Phosphorylation changes in mouse muscle bundles after 2 h of the β2-adrenergic agonist compound 258

Mouse muscle bundles were exposed to compound 258 or to vehicle for 2 hours, and enriched phosphopeptides were compared. Compound 258 is a β2-adrenergic receptor partial agonist designed to couple preferentially to GRKs rather than to Gs or β-arrestin. β2-adrenergic signalling in skeletal muscle is linked to glucose uptake.

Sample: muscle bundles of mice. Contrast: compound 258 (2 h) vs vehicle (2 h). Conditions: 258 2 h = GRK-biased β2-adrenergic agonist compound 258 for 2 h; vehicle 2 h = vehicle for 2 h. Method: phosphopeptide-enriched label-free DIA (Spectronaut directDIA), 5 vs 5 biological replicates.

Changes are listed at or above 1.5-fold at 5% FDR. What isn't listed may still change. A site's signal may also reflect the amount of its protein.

Of 9016 phosphorylation sites compared, 127 were higher and 53 lower in “258 2 h” than in “vehicle 2 h”.

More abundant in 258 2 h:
- Dst S3034 – Dystonin [Q91ZU6]	24-fold, 5/5 agree
- Ppp1r3a S67 – Protein phosphatase 1 regulatory subunit 3A [Q99MR9]	19-fold, 5/5 agree
- Obscn S4960 – Obscurin [A2AAJ9]	17-fold, 5/5 agree
- Cc2d1b S455 – Coiled-coil and C2 domain-containing protein 1B [Q8BRN9]	14-fold, 5/5 agree
- Myoz3 S31 – Myozenin-3 [Q8R4E4]	12-fold, 5/5 agree
- Ttn S34756 – Titin [A2ASS6]	11-fold, 5/5 agree
- Trrap S76 – Transformation/transcription domain-associated protein [Q80YV3]	9.9-fold, 4/4 agree
- Lcmt1 S247 – Leucine carboxyl methyltransferase 1 [A0A0U1RNF2]	9.9-fold, 5/5 agree
- Sh3rf2 S298 – E3 ubiquitin-protein ligase SH3RF2 [Q8BZT2]	9.8-fold, 5/5 agree
- Pde4dip S2187 – Myomegalin [Q80YT7]	8.9-fold, 5/5 agree
- Svil S1031 – Supervillin [Q8K4L3]	8.1-fold, 5/5 agree
- Ccs S267 – Copper chaperone for superoxide dismutase [Q9WU84]	7.6-fold, 5/5 agree
- Smtnl2 S146 – Smoothelin-like protein 2 [Q8CI12]	7.5-fold, 5/5 agree
- Ncf2 S398 – Neutrophil cytosol factor 2 [O70145]	7.4-fold, 5/5 agree
- Arpp19 S104 – cAMP-regulated phosphoprotein 19 [P56212]	7.2-fold, 5/5 agree
- Synpo2l S890 – Synaptopodin 2-like protein [Q8BWB1]	6.9-fold, 5/5 agree
- Hspb6 S16 – Heat shock protein beta-6 [Q5EBG6]	6.5-fold, 5/5 agree
- Actg2 Y363 – Actin, gamma-enteric smooth muscle [P63268]	6.4-fold, 5/5 agree
- Tbc1d1 S497 – TBC1 domain family member 1 [Q60949]	6.2-fold, 5/5 agree
- Clip1 S347 – CAP-Gly domain-containing linker protein 1 [Q922J3]	6-fold, 5/5 agree
- Smpx S36 – Small muscular protein [Q9DC77]	5.9-fold, 5/5 agree
- Ppp1r12b S420 – Protein phosphatase 1 regulatory subunit 12B [Q8BG95]	5.8-fold, 5/5 agree
- Myom3 S39 – Myomesin-3 [A2ABU4]	5.8-fold, 5/5 agree
- Synpo2l T891 – Synaptopodin 2-like protein [Q8BWB1]	5.6-fold, 5/5 agree
- Ak1 S58 – Adenylate kinase isoenzyme 1 [Q9R0Y5]	5.5-fold, 5/5 agree
- Srp14 S45 – Signal recognition particle 14 kDa protein [P16254]	5.5-fold, 5/5 agree
- Snx1 S188 – Sorting nexin-1 [Q9WV80]	5.5-fold, 5/5 agree
- Tsc22d2 S587 – TSC22 domain family protein 2 [E9Q7M2]	5.4-fold, 5/5 agree
- Jph1 S496 – Junctophilin-1 [Q9ET80]	5.4-fold, 5/5 agree
- Parp12 S268 – Protein mono-ADP-ribosyltransferase PARP12 [Q8BZ20]	5.3-fold, 4/4 agree
- Dcaf11 S13 – DDB1- and CUL4-associated factor 11 [Q91VU6]	5-fold, 3/3 agree
- Neb T39 – Nebulin [A0A571BF58]	4.8-fold, 2/2 agree
- Ybx3 S328 – Y-box-binding protein 3 [Q9JKB3]	4.6-fold, 5/5 agree
- Tab2 S524 – TGF-beta-activated kinase 1 and MAP3K7-binding protein 2 [Q99K90]	4.5-fold, 4/4 agree
- Bccip S283 – BRCA2 and CDKN1A-interacting protein [Q9CWI3]	4.5-fold, 5/5 agree
- Phka2 S729 – Phosphorylase b kinase regulatory subunit alpha, liver isoform [Q8BWJ3]	4.3-fold, 5/5 agree
- Optn S345 – Optineurin [Q8K3K8]	4.3-fold, 5/5 agree
- Plpp7 S43 – Inactive phospholipid phosphatase 7 [Q91WB2]	4.3-fold, 5/5 agree
- Cul4a S10 – Cullin-4A [Q3TCH7]	4.2-fold, 5/5 agree
- Usp2 S220 – Ubiquitin carboxyl-terminal hydrolase 2 [O88623]	4.1-fold, 5/5 agree
- Sec22b S137 – Vesicle-trafficking protein SEC22b [O08547]	4-fold, 5/5 agree
- Plcl1 T94 – Inactive phospholipase C-like protein 1 [Q3USB7]	3.9-fold, 5/5 agree
- Ppp1r12b S502 – Protein phosphatase 1 regulatory subunit 12B [Q8BG95]	3.8-fold, 5/5 agree
- Ogfod1 S400 – Prolyl 3-hydroxylase OGFOD1 [Q3U0K8]	3.8-fold, 4/4 agree
- Samd4a S168 – Protein Smaug homolog 1 [Q8CBY1]	3.8-fold, 5/5 agree
- Tex2 S294 – Testis-expressed protein 2 [Q6ZPJ0]	3.7-fold, 5/5 agree
- Gpr107 S537 – Protein GPR107 [Q8BUV8]	3.7-fold, 5/5 agree
- Sgta T305 – Small glutamine-rich tetratricopeptide repeat-containing protein alpha [Q8BJU0]	3.7-fold, 3/3 agree
- Acbd5 S421 – Acyl-CoA-binding domain-containing protein 5 [Q5XG73]	3.7-fold, 5/5 agree
- Rcsd1 T243 – CapZ-interacting protein [Q3UZA1]	3.7-fold, 5/5 agree
- Fhod1 S370 – FH1/FH2 domain-containing protein 1 [Q6P9Q4]	3.7-fold, 5/5 agree
- Cdk16 S110 – Cyclin-dependent kinase 16 [Q04735]	3.5-fold, 5/5 agree
- Cmya5 S199 – Cardiomyopathy-associated protein 5 [Q70KF4]	3.5-fold, 5/5 agree
- Txlng S79 – Gamma-taxilin [Q8BHN1]	3.4-fold, 5/5 agree
- Cdk16 S153 – Cyclin-dependent kinase 16 [Q04735]	3.4-fold, 5/5 agree
- Qars1 S70 – Glutamine--tRNA ligase [Q8BML9]	3.3-fold, 5/5 agree
- Tp53bp1 T1391 – TP53-binding protein 1 [P70399]	3.3-fold, 5/5 agree
- Sync S314 – Syncoilin [Q9EPM5]	3.2-fold, 5/5 agree
- Lmo7 S699 – LIM domain only 7 [E9PYF4]	3.2-fold, 5/5 agree
- Macf1 S2823 – Microtubule-actin cross-linking factor 1, isoforms 1/2/3/4 [Q9QXZ0]	3.2-fold, 5/5 agree
- Cdk16 S138 – Cyclin-dependent kinase 16 [Q04735]	3.1-fold, 5/5 agree
- Prune2 S1022 – Protein prune homolog 2 [Q52KR3]	3.1-fold, 5/5 agree
- Ttn S34292 – Titin [A2ASS6]	3-fold, 5/5 agree
- Gys1 S711 – Glycogen [starch] synthase, muscle [Q9Z1E4]	3-fold, 5/5 agree
- Rps6ka3 S415 – Ribosomal protein S6 kinase alpha-3 [P18654]	3-fold, 5/5 agree
- Dennd5b S833 – DENN domain-containing protein 5B [A2RSQ0]	2.9-fold, 5/5 agree
- Myoz2 S227 – Myozenin-2 [Q9JJW5]	2.9-fold, 5/5 agree
- Plcl2 S1114 – Inactive phospholipase C-like protein 2 [Q8K394]	2.9-fold, 5/5 agree
- Cmya5 S266 – Cardiomyopathy-associated protein 5 [Q70KF4]	2.9-fold, 5/5 agree
- Klc2 S505 – Kinesin light chain 2 [O88448]	2.9-fold, 5/5 agree
- Mybpc1 S165 – Myosin-binding protein C, slow-type [A0A571BEN1]	2.8-fold, 5/5 agree
- Mast2 S1367 – Microtubule-associated serine/threonine-protein kinase 2 [Q60592]	2.8-fold, 5/5 agree
- Ank3 S1451 – Ankyrin-3 [G5E8K5]	2.7-fold, 5/5 agree
- Hnrnpk S379 – Heterogeneous nuclear ribonucleoprotein K [P61979]	2.7-fold, 5/5 agree
- Hps5 S693 – BLOC-2 complex member HPS5 [P59438]	2.7-fold, 4/4 agree
- Arhgef6 S679 – Rho guanine nucleotide exchange factor 6 [Q8K4I3]	2.7-fold, 5/5 agree
- Svil S857 – Supervillin [Q8K4L3]	2.7-fold, 5/5 agree
- Sorbs2 S339 – Sorbin and SH3 domain-containing protein 2 [Q3UTJ2]	2.6-fold, 5/5 agree
- Arhgef6 S639 – Rho guanine nucleotide exchange factor 6 [Q8K4I3]	2.5-fold, 5/5 agree
- Myom1 S133 – Myomesin-1 [Q62234]	2.5-fold, 5/5 agree
- Nexn T301 – Nexilin [Q7TPW1]	2.5-fold, 5/5 agree
- Nav3 S1116 – Neuron navigator 3 [Q80TN7]	2.5-fold, 4/4 agree
- S100a13 S32 – Protein S100-A13 [P97352]	2.5-fold, 5/5 agree
- Ktn1 S124 – Kinectin [Q61595]	2.4-fold, 5/5 agree
- Styxl2 T427 – Serine/threonine/tyrosine-interacting-like protein 2 [Q148W8]	2.4-fold, 5/5 agree
- Sbf1 S20 – Myotubularin-related protein 5 [Q6ZPE2]	2.4-fold, 5/5 agree
- Ethe1 S14 – Persulfide dioxygenase ETHE1, mitochondrial [Q9DCM0]	2.3-fold, 5/5 agree
- Ahnak S1067 – AHNAK nucleoprotein (desmoyokin) [E9Q616]	2.3-fold, 5/5 agree
- Dennd5a S851 – DENN domain-containing protein 5A [Q6PAL8]	2.3-fold, 5/5 agree
- Tmem100 S121 – Transmembrane protein 100 [Q9CQG9]	2.2-fold, 5/5 agree
- Ank3 T1803 – Ankyrin-3 [G5E8K5]	2.2-fold, 5/5 agree
- Mylk2 S161 – Myosin light chain kinase 2, skeletal/cardiac muscle [Q8VCR8]	2.2-fold, 5/5 agree
- Arhgef7 S776 – Rho guanine nucleotide exchange factor 7 [Q9ES28]	2.2-fold, 5/5 agree
- Phka2 S1015 – Phosphorylase b kinase regulatory subunit alpha, liver isoform [Q8BWJ3]	2.2-fold, 5/5 agree
- Ncor2 S1509 – Nuclear receptor corepressor 2 [Q9WU42]	2.1-fold, 5/5 agree
- Mef2d S121 – Myocyte-specific enhancer factor 2D [Q63943]	2.1-fold, 5/5 agree
- Ank2 S3786 – Ankyrin-2 [Q8C8R3]	2.1-fold, 4/4 agree
- Tmem186 S48 – Transmembrane protein 186 [Q9CR76]	2.1-fold, 4/4 agree
- Spag9 S705 – C-Jun-amino-terminal kinase-interacting protein 4 [Q58A65]	2.1-fold, 5/5 agree
- Des S60 – Desmin [P31001]	2-fold, 5/5 agree
- Tppp S31 – Tubulin polymerization-promoting protein [Q7TQD2]	2-fold, 5/5 agree
- Nsfl1c S176 – NSFL1 cofactor p47 [Q9CZ44]	2-fold, 5/5 agree
- Cyb5b S33 – Cytochrome b5 type B [Q9CQX2]	2-fold, 5/5 agree
- Ptpn21 S637 – Tyrosine-protein phosphatase non-receptor type 21 [Q62136]	2-fold, 5/5 agree
- Sympk S494 – Symplekin [Q80X82]	2-fold, 5/5 agree
- Osbpl11 S194 – Oxysterol-binding protein-related protein 11 [Q8CI95]	1.9-fold, 5/5 agree
- Stim2 S626 – Stromal interaction molecule 2 [P83093]	1.9-fold, 5/5 agree
- Mark3 S419 – MAP/microtubule affinity-regulating kinase 3 [Q03141]	1.9-fold, 5/5 agree
- CEFIP S954 – Cardiac-enriched FHL2-interacting protein [D3Z1D3]	1.9-fold, 5/5 agree
- Pitpnm2 S1263 – Membrane-associated phosphatidylinositol transfer protein 2 [Q6ZPQ6]	1.9-fold, 5/5 agree
- Chrne S373 – Acetylcholine receptor subunit epsilon [P20782]	1.9-fold, 5/5 agree
- Tomm22 S15 – Mitochondrial import receptor subunit TOM22 homolog [Q9CPQ3]	1.9-fold, 5/5 agree
- Ttn S9459 – Titin [A2ASS6]	1.9-fold, 5/5 agree
- Bltp3b S934 – Bridge-like lipid transfer protein family member 3B [A2RSJ4]	1.8-fold, 5/5 agree
- Eif4b S445 – Eukaryotic translation initiation factor 4B [Q8BGD9]	1.8-fold, 5/5 agree
- Hspb1 S102 – Heat shock protein beta-1 [P14602]	1.8-fold, 5/5 agree
- Smtn S798 – Smoothelin [Q921U8]	1.8-fold, 5/5 agree
- Lyst S1016 – Lysosomal-trafficking regulator [P97412]	1.8-fold, 5/5 agree
- Stxbp5 S760 – Syntaxin-binding protein 5 [Q8K400]	1.8-fold, 5/5 agree
- E0CYV9 S1271 – Uncharacterized protein C4orf54 homolog	1.8-fold, 5/5 agree
- Nck1 S85 – SH2/SH3 adapter protein Nck1 [Q99M51]	1.7-fold, 5/5 agree
- Cmya5 S1015 – Cardiomyopathy-associated protein 5 [Q70KF4]	1.6-fold, 5/5 agree
- Wdr33 S999 – pre-mRNA 3' end processing protein WDR33 [Q8K4P0]	1.6-fold, 5/5 agree
- Ksr1 T256 – Kinase suppressor of Ras 1 [Q61097]	1.6-fold, 5/5 agree
- Mtfr1l S235 – Mitochondrial fission regulator 1-like [Q9CWE0]	1.6-fold, 5/5 agree
- Cdk16 S119 – Cyclin-dependent kinase 16 [Q04735]	1.5-fold, 5/5 agree
- Obscn S5699 – Obscurin [A2AAJ9]	1.5-fold, 5/5 agree

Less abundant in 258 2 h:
- Tpi1 T76 – Triosephosphate isomerase [P17751]	22-fold, 2/2 agree
- Brd8 T91 – Bromodomain-containing protein 8 [Q8R3B7]	19-fold, 3/3 agree
- Dtna S356 – Dystrobrevin alpha [Q9D2N4]	5.8-fold, 2/2 agree
- Rabep2 S180 – Rab GTPase-binding effector protein 2 [Q91WG2]	5.1-fold, 2/2 agree
- Itsn1 S979 – Intersectin-1 [Q9Z0R4]	4.3-fold, 4/4 agree
- Neb S219 – Nebulin [A0A571BF58]	4-fold, 4/4 agree
- Mustn1 T6 – Musculoskeletal embryonic nuclear protein 1 [Q99JI1]	3.9-fold, 5/5 agree
- Ehbp1l1 T448 – EH domain-binding protein 1-like protein 1 [Q99MS7]	3.6-fold, 5/5 agree
- Tacc2 T743 – Transforming acidic coiled-coil-containing protein 2 [Q9JJG0]	3.3-fold, 4/4 agree
- Bag3 S297 – BAG family molecular chaperone regulator 3 [Q9JLV1]	3.2-fold, 5/5 agree
- Alpk2 S1583 – Alpha-protein kinase 2 [Q91ZB0]	3.2-fold, 5/5 agree
- Fhip1b S900 – FHF complex subunit HOOK-interacting protein 1B [Q3U2I3]	3-fold, 5/5 agree
- Bin1 T308 – Myc box-dependent-interacting protein 1 [O08539]	2.9-fold, 5/5 agree
- Atxn2 S753 – Ataxin-2 [O70305]	2.7-fold, 5/5 agree
- Ankrd2 S52 – Ankyrin repeat domain-containing protein 2 [Q9WV06]	2.7-fold, 5/5 agree
- Larp6 T460 – La-related protein 6 [Q8BN59]	2.7-fold, 5/5 agree
- Slain2 S48 – SLAIN motif-containing protein 2 [Q8CI08]	2.6-fold, 5/5 agree
- Pdlim1 S130 – PDZ and LIM domain protein 1 [O70400]	2.5-fold, 5/5 agree
- Rab11fip5 S480 – Rab11 family-interacting protein 5 [Q8R361]	2.5-fold, 5/5 agree
- Speg S382 – Striated muscle-specific serine/threonine-protein kinase [Q62407]	2.5-fold, 2/2 agree
- Appl1 S401 – DCC-interacting protein 13-alpha [Q8K3H0]	2.5-fold, 4/4 agree
- Chchd2 S45 – Coiled-coil-helix-coiled-coil-helix domain-containing protein 2 [Q9D1L0]	2.5-fold, 5/5 agree
- Alkbh3 S28 – Alpha-ketoglutarate-dependent dioxygenase alkB homolog 3 [Q8K1E6]	2.5-fold, 5/5 agree
- Dennd4b S930 – DENN domain-containing protein 4B [Q3U1Y4]	2.4-fold, 4/4 agree
- Synpo S488 – Synaptopodin [Q8CC35]	2.4-fold, 5/5 agree
- Dync1li1 S421 – Cytoplasmic dynein 1 light intermediate chain 1 [Q8R1Q8]	2.3-fold, 4/4 agree
- Naca S1282 – Nascent polypeptide-associated complex subunit alpha, muscle-specific form [P70670]	2.3-fold, 5/5 agree
- Speg S493 – Striated muscle-specific serine/threonine-protein kinase [Q62407]	2.3-fold, 5/5 agree
- Svil S877 – Supervillin [Q8K4L3]	2.3-fold, 3/3 agree
- Tom1 S472 – Target of Myb1 membrane trafficking protein [O88746]	2.2-fold, 5/5 agree
- Best3 S407 – Bestrophin-3 [Q6H1V1]	2.2-fold, 5/5 agree
- Afg2a S18 – ATPase family gene 2 protein homolog A [Q3UMC0]	2.2-fold, 5/5 agree
- Naca S1489 – Nascent polypeptide-associated complex subunit alpha, muscle-specific form [P70670]	2.2-fold, 5/5 agree
- Svil S50 – Supervillin [Q8K4L3]	2.2-fold, 5/5 agree
- Naca S1382 – Nascent polypeptide-associated complex subunit alpha, muscle-specific form [P70670]	2.1-fold, 4/4 agree
- Bola1 S81 – BolA-like protein 1 [Q9D8S9]	2.1-fold, 5/5 agree
- Naca S1303 – Nascent polypeptide-associated complex subunit alpha, muscle-specific form [P70670]	2.1-fold, 5/5 agree
- Limch1 T215 – LIM and calponin homology domains-containing protein 1 [Q3UH68]	2.1-fold, 5/5 agree
- Ttn S1415 – Titin [A2ASS6]	2-fold, 5/5 agree
- Speg T2886 – Striated muscle-specific serine/threonine-protein kinase [Q62407]	1.9-fold, 5/5 agree
- Osbpl11 S186 – Oxysterol-binding protein-related protein 11 [Q8CI95]	1.9-fold, 5/5 agree
- Synpo2 S923 – Synaptopodin-2 [Q91YE8]	1.8-fold, 5/5 agree
- Ablim1 S502 – Actin-binding LIM protein 1 [Q8K4G5]	1.8-fold, 5/5 agree
- Nrap T208 – Nebulin-related-anchoring protein [Q80XB4]	1.8-fold, 5/5 agree
- Speg T453 – Striated muscle-specific serine/threonine-protein kinase [Q62407]	1.8-fold, 5/5 agree
- Farp1 S427 – FERM, ARHGEF and pleckstrin domain-containing protein 1 [F8VPU2]	1.7-fold, 5/5 agree
- Synpo S512 – Synaptopodin [Q8CC35]	1.7-fold, 5/5 agree
- Naca S1285 – Nascent polypeptide-associated complex subunit alpha, muscle-specific form [P70670]	1.7-fold, 5/5 agree
- Speg S2777 – Striated muscle-specific serine/threonine-protein kinase [Q62407]	1.6-fold, 5/5 agree
- Speg S2207 – Striated muscle-specific serine/threonine-protein kinase [Q62407]	1.6-fold, 5/5 agree
- Map4 S1046 – Microtubule-associated protein 4 [P27546]	1.6-fold, 5/5 agree
- Jmy S108 – Junction-mediating and -regulatory protein [Q9QXM1]	1.6-fold, 5/5 agree
- Jph1 S584 – Junctophilin-1 [Q9ET80]	1.6-fold, 5/5 agree

Several of the sites that rise are classic cAMP-dependent kinase targets: Hspb6 S16, Arpp19 S104 and Ppp1r3a S67, the last on the glycogen-targeting subunit of protein phosphatase 1. Tbc1d1 S497, on a Rab GTPase-activating protein that regulates GLUT4 trafficking, also rises. Many of the changed sites sit on sarcomeric and cytoskeletal proteins such as myozenin-3, obscurin and titin.